Rattus norvegicus Snap23 Synaptosomal-associated protein 23

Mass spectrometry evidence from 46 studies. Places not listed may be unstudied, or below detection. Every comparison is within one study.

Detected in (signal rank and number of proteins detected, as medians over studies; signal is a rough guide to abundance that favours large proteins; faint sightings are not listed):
• blood  #170 of 1400 (1 study)
• kidney tubules  #680 of 5900 (1 study)
• urine  #450 of 1900 (1 study)
• glomerulus  #910 of 6200 (1 study)
• biotube graft  #510 of 1600 (1 study)
• lung  #1000 of 5100 (3 studies, 990 to 1100)
• spleen  #760 of 2600 (1 study)
• kidney  #980 of 4000 (6 studies, 730 to 2400)
• NR8383 cells  #1500 of 6000 (1 study)
• C6 cells  #710 of 1300 (1 study)
• R28 cells  #1300 of 4200 (1 study)
• primitive heart tube  #1800 of 7100 (1 study)
• heart primordium  #1900 of 7200 (1 study)
• cerebellar white matter  #1900 of 4900 (1 study)
• heart ventricle  #1300 of 2100 (1 study)
• skeletal muscle  #1600 of 3400 (1 study)
• cardiomyocytes  #1800 of 4000 (3 studies, 1300 to 2500)
• left atrium  #2200 of 5600 (1 study)
• bone marrow mesenchymal stromal cells  #2600 of 7300 (1 study)
• heart  #2000 of 4300 (6 studies, 920 to 2600)
• brain  #2300 of 5500 (2 studies, 1100 to 3500)
• liver  #1800 of 3200 (8 studies, middle half 1500 to 2200)
• submandibular gland  #2200 of 4700 (1 study)
• right ventricle  #2300 of 5300 (1 study)
• testis  #1700 of 2900 (3 studies, 1600 to 1900)
• trigeminal ganglion  #2300 of 4800 (1 study)
• left ventricle  #2400 of 5400 (1 study)
• right atrium  #2500 of 5700 (1 study)
• cardiac fibroblasts  #1700 of 2800 (1 study)
• atrial cardiomyocytes  #2300 of 4400 (1 study)
• astrocytes  #2200 of 3700 (1 study)
• heart left ventricle  #2200 of 3600 (2 studies, 2000 to 2400)
• INS-1 832/13 cells  #2100 of 3200 (1 study)
• RCS cells  #2200 of 3400 (1 study)
• medial prefrontal cortex  #2600 of 4500 (1 study)
• cerebellum molecular layer  #2900 of 5100 (1 study)
• thymus  #2700 of 3800 (1 study)
• hippocampus  #3900 of 8000 (3 studies, 3300 to 5500)
• neurointermediate lobe of pituitary  #4000 of 7400 (2 studies, 3500 to 4600)

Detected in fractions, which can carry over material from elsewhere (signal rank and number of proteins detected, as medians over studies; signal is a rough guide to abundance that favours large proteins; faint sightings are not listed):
• L6 myoblasts, membranes  #460 of 6200 (1 study)

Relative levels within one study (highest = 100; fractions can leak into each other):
• brain 100, spleen 95, kidney 95, lung 51, down to liver 24
• kidney 100, lung 52, skeletal muscle 25, testis 23

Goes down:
• 7-day myotubes vs undifferentiated myoblasts [membrane-enriched fraction of rat L6 myoblast cell line differentiated into myotubes]: 1.5-fold (n=3)

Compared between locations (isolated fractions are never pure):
• kidney vs lung [Rattus norvegicus]: 2.1-fold higher (n=8, technical repeats)
• kidney vs liver [Rattus norvegicus]: 2.6-fold higher (n=3)
• liver vs brain [Rattus norvegicus]: 2.9-fold lower (n=8, technical repeats)
• lung vs kidney [Rattus norvegicus]: 2.1-fold lower (n=4)
• leg muscle vs kidney [Rattus norvegicus]: 3.4-fold lower (n=4)
• testis vs kidney [Rattus norvegicus]: 4.1-fold lower (n=4)